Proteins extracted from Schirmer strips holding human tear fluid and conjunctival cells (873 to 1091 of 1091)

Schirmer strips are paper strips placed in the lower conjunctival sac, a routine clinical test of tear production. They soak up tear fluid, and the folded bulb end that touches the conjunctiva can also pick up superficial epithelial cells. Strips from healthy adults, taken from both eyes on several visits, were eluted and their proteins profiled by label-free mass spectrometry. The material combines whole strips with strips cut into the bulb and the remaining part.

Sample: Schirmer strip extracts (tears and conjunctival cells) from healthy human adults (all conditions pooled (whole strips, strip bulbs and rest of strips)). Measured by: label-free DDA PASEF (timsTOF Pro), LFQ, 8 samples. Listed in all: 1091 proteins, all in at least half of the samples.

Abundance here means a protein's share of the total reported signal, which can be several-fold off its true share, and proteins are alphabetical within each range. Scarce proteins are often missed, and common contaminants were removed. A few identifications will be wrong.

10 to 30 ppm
Gene	Protein name
ACY1	Aminoacylase-1
ADAM10	Disintegrin and metalloproteinase domain-containing protein 10
ADI1	Acireductone dioxygenase
ALDH7A1	Alpha-aminoadipic semialdehyde dehydrogenase
ANP32B	Acidic leucine-rich nuclear phosphoprotein 32 family member B
APOE	Apolipoprotein E
ARFIP1	Arfaptin-1
ARHGAP1	Rho GTPase-activating protein 1
ARPC5L	Actin-related protein 2/3 complex subunit 5-like protein
ATG3	Ubiquitin-like-conjugating enzyme ATG3
ATP6AP1	V-type proton ATPase subunit S1
ATP6AP2	Renin receptor
ATP6V1H	V-type proton ATPase subunit H
BAG3	BAG family molecular chaperone regulator 3
BID	BH3-interacting domain death agonist
C1RL	Complement C1r subcomponent-like protein
CA13	Carbonic anhydrase 13
CA8	Carbonic anhydrase-related protein
CAPNS2	Calpain small subunit 2
CBR3	Carbonyl reductase [NADPH] 3
CIRBP	Cold-inducible RNA-binding protein
CNN2	Calponin-2
CNPY2	Protein canopy homolog 2
COL9A3	Collagen alpha-3(IX) chain
COPZ1	Coatomer subunit zeta-1
CORO1C	Coronin-1C
CPNE1	Copine-1
CTSH	Pro-cathepsin H
CUTA	Protein CutA
CXCL10	C-X-C motif chemokine 10
CZIB	CXXC motif containing zinc binding protein
DCUN1D1	DCN1-like protein 1
DDX1	ATP-dependent RNA helicase DDX1
DDX19B	ATP-dependent RNA helicase DDX19B
DENR	Density-regulated protein
DKK4	Dickkopf-related protein 4
DNPH1	5-hydroxymethyl-dUMP N-hydrolase
DYNLRB1/DYNLRB2	Dynein light chain roadblock-type 1
ECH1	Delta(3,5)-Delta(2,4)-dienoyl-CoA isomerase, mitochondrial
ECHDC1	Ethylmalonyl-CoA decarboxylase
EEA1	Early endosome antigen 1
EIF2S1	Eukaryotic translation initiation factor 2 subunit 1
EIF3D	Eukaryotic translation initiation factor 3 subunit D
EIF3I	Eukaryotic translation initiation factor 3 subunit I
EIF4B	Eukaryotic translation initiation factor 4B
ELANE	Neutrophil elastase
ENO3	Beta-enolase
ERAP1	Endoplasmic reticulum aminopeptidase 1
FBLN2	Fibulin-2
FHL1	Four and a half LIM domains protein 1
FUT6/FUT3/FUT5	4-galactosyl-N-acetylglucosaminide 3-alpha-L-fucosyltransferase FUT6
GALNT2	Polypeptide N-acetylgalactosaminyltransferase 2
GAS6	Growth arrest-specific protein 6
GCHFR	GTP cyclohydrolase 1 feedback regulatory protein
GPHN	Gephyrin
GSTZ1	Maleylacetoacetate isomerase
GUK1	Guanylate kinase
HDDC2	5'-deoxynucleotidase HDDC2
HNRNPC/HNRNPCL4/HNRNPCL1/…	Heterogeneous nuclear ribonucleoproteins C1/C2
HNRNPH1	Heterogeneous nuclear ribonucleoprotein H
HNRNPK	Heterogeneous nuclear ribonucleoprotein K
HNRNPL	Heterogeneous nuclear ribonucleoprotein L
HSPE1	10 kDa heat shock protein, mitochondrial
HSPH1	Heat shock protein 105 kDa
IGFBP6	Insulin-like growth factor-binding protein 6
IGFBP7	Insulin-like growth factor-binding protein 7
IGHV3-49/IGHV3-73	Immunoglobulin heavy variable 3-49
IGKV6-21	Immunoglobulin kappa variable 6-21
IMPDH2	Inosine-5'-monophosphate dehydrogenase 2
ISOC1	Isochorismatase domain-containing protein 1
JPT2	Jupiter microtubule associated homolog 2
KRT18	Keratin, type I cytoskeletal 18
LGALS9	Galectin-9
LIN7C	Protein lin-7 homolog C
LRRFIP1	Leucine-rich repeat flightless-interacting protein 1
LSM2	U6 snRNA-associated Sm-like protein LSm2
MAPK3	Mitogen-activated protein kinase 3
MAT2B	Methionine adenosyltransferase 2 subunit beta
MELTF	Melanotransferrin
MINPP1	Multiple inositol polyphosphate phosphatase 1
MMP7	Matrilysin
MMP9	Matrix metalloproteinase-9
MUC4	Mucin-4
MYDGF	Myeloid-derived growth factor
NIF3L1	NIF3-like protein 1
NIT1	Deaminated glutathione amidase
NPEPL1	Probable aminopeptidase NPEPL1
NPLOC4	Nuclear protein localization protein 4 homolog
NUTF2	Nuclear transport factor 2
PFDN1	Prefoldin subunit 1
PFDN2	Prefoldin subunit 2
PHYHD1	Phytanoyl-CoA dioxygenase domain-containing protein 1
PLPBP	Pyridoxal phosphate homeostasis protein
PNPO	Pyridoxine-5'-phosphate oxidase
PPP5C	Serine/threonine-protein phosphatase 5
PSAPL1	Proactivator polypeptide-like 1
PSMB6	Proteasome subunit beta type-6
PSMC2	26S proteasome regulatory subunit 7
PSMC3	26S proteasome regulatory subunit 6A
PSMC5	26S proteasome regulatory subunit 8
PSMD2	26S proteasome non-ATPase regulatory subunit 2
PUDP	Pseudouridine-5'-phosphatase
PYM1	Partner of Y14 and mago
QPCT	Glutaminyl-peptide cyclotransferase
RAB10	Ras-related protein Rab-10
RAB18	Ras-related protein Rab-18
RAB1B/RAB1C	Ras-related protein Rab-1B
RAB5C	Ras-related protein Rab-5C
RDX	Radixin
RO60	RNA-binding protein RO60
RPL28	Large ribosomal subunit protein eL28
RPL6	Large ribosomal subunit protein eL6
RPL8	Large ribosomal subunit protein uL2
RPS13	Small ribosomal subunit protein uS15
RPS18	Small ribosomal subunit protein uS13
RPS2	Small ribosomal subunit protein uS5
RPS20	Small ribosomal subunit protein uS10
RPS4X	Small ribosomal subunit protein eS4, X isoform
RTCB	RNA-splicing ligase RtcB homolog
SEC13	Protein SEC13 homolog
SELENOP	Selenoprotein P
SEPTIN11	Septin-11
SERBP1	SERPINE1 mRNA-binding protein 1
SKIC8	Superkiller complex protein 8
SOD3	Extracellular superoxide dismutase [Cu-Zn]
SPTBN1	Spectrin beta chain, non-erythrocytic 1
STRAP	Serine-threonine kinase receptor-associated protein
TIMP2	Metalloproteinase inhibitor 2
TINAGL1	Tubulointerstitial nephritis antigen-like
TNKS1BP1	182 kDa tankyrase-1-binding protein
TPMT	Thiopurine S-methyltransferase
TXNDC5	Thioredoxin domain-containing protein 5
UAP1	UDP-N-acetylhexosamine pyrophosphorylase
UBA6	Ubiquitin-like modifier-activating enzyme 6
UCHL3	Ubiquitin carboxyl-terminal hydrolase isozyme L3
USO1	General vesicular transport factor p115
VARS1	Valine--tRNA ligase
VWA1	von Willebrand factor A domain-containing protein 1

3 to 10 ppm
Gene name	Protein name
ACLY	ATP-citrate synthase
ACP3	Prostatic acid phosphatase
AFDN	Afadin
ANPEP	Aminopeptidase N
BLVRA	Biliverdin reductase A
CDV3	Protein CDV3 homolog
CKB	Creatine kinase B-type
CRNN	Cornulin
CRYM	Ketimine reductase mu-crystallin
DAZAP1	DAZ-associated protein 1
DDI2	Protein DDI1 homolog 2
DERA	Deoxyribose-phosphate aldolase
DFFA	DNA fragmentation factor subunit alpha
DNAJA1	DnaJ homolog subfamily A member 1
DPYSL3	Dihydropyrimidinase-related protein 3
DUSP3	Dual specificity protein phosphatase 3
DYNC1H1	Cytoplasmic dynein 1 heavy chain 1
DYNLT1	Dynein light chain Tctex-type 1
EIF3J	Eukaryotic translation initiation factor 3 subunit J
EIF4E	Eukaryotic translation initiation factor 4E
EML4	Echinoderm microtubule-associated protein-like 4
EPB41L1	Band 4.1-like protein 1
FAM107B	Protein FAM107B
FAM114A1	Protein NOXP20
FOLH1	Glutamate carboxypeptidase 2
GALNT4	Polypeptide N-acetylgalactosaminyltransferase 4
GLB1	Beta-galactosidase
GLIPR2	Golgi-associated plant pathogenesis-related protein 1
GLRX3	Glutaredoxin-3
GMFG	Glia maturation factor gamma
HDLBP	Vigilin
HPRT1	Hypoxanthine-guanine phosphoribosyltransferase
HUWE1	E3 ubiquitin-protein ligase HUWE1
LIMA1	LIM domain and actin-binding protein 1
LPP	Lipoma-preferred partner
MDK	Midkine
MLPH	Melanophilin
MNDA	Myeloid cell nuclear differentiation antigen
NAP1L1	Nucleosome assembly protein 1-like 1
NDRG1	Protein NDRG1
NECTIN4	Nectin-4
NUDC	Nuclear migration protein nudC
OGFR	Opioid growth factor receptor
OXSR1	Serine/threonine-protein kinase OSR1
PCMT1	Protein-L-isoaspartate(D-aspartate) O-methyltransferase
PCOLCE	Procollagen C-endopeptidase enhancer 1
PFDN5	Prefoldin subunit 5
PGGT1B	Geranylgeranyl transferase type-1 subunit beta
PICALM	Phosphatidylinositol-binding clathrin assembly protein
PIN1	Peptidyl-prolyl cis-trans isomerase NIMA-interacting 1
PPP1R2B/PPP1R2	Protein phosphatase inhibitor 2 family member B
PPP4C	Serine/threonine-protein phosphatase 4 catalytic subunit
PSAT1	Phosphoserine aminotransferase
PSMC1	26S proteasome regulatory subunit 4
RBBP9	Serine hydrolase RBBP9
RPA3	Replication protein A 14 kDa subunit
RPL13A	Large ribosomal subunit protein uL13
RPL17	Large ribosomal subunit protein uL22
RPL18A	Large ribosomal subunit protein eL20
RPL21	Large ribosomal subunit protein eL21
RPRD1B	Regulation of nuclear pre-mRNA domain-containing protein 1B
SEPTIN8	Septin-8
SERPINB8	Serpin B8
SH3BGRL2	SH3 domain-binding glutamic acid-rich-like protein 2
SLK	STE20-like serine/threonine-protein kinase
SPINT1	Kunitz-type protease inhibitor 1
SPTBN2	Spectrin beta chain, non-erythrocytic 2
ST3GAL1	CMP-N-acetylneuraminate-beta-galactosamide-alpha-2,3-sialyltransferase 1
STAT3	Signal transducer and activator of transcription 3
SULF2	Extracellular sulfatase Sulf-2
TBCB	Tubulin-folding cofactor B
TLR2	Toll-like receptor 2
TPPP	Tubulin polymerization-promoting protein
TTC38	Tetratricopeptide repeat protein 38
UBE2V2	Ubiquitin-conjugating enzyme E2 variant 2
UFC1	Ubiquitin-fold modifier-conjugating enzyme 1
UROD	Uroporphyrinogen decarboxylase
VAMP8	Vesicle-associated membrane protein 8
VASP	Vasodilator-stimulated phosphoprotein
VBP1	Prefoldin subunit 3
VPS37B	Vacuolar protein sorting-associated protein 37B